## PDLIM5 (Uncharacterized protein) in Cavia porcellus [A0A286XQC4]

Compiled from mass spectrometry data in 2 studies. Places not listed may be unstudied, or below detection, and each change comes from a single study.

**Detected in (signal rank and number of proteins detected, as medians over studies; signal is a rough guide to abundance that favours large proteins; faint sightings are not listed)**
choroid — rank 510 of 6700 (1 study)
sclera — rank 550 of 6100 (1 study)
retina — rank 1400 of 6600 (1 study)

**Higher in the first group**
aortic constriction plus isoproterenol heart failure vs sham control, in left ventricle free wall of guinea pig hearts: 1.4× (n=4)

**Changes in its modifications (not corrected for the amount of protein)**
S393 phosphorylation (XP_023421788.1): aortic constriction plus isoproterenol heart failure vs sham control, in left ventricle free wall of guinea pig hearts: 1.5× higher (n=4)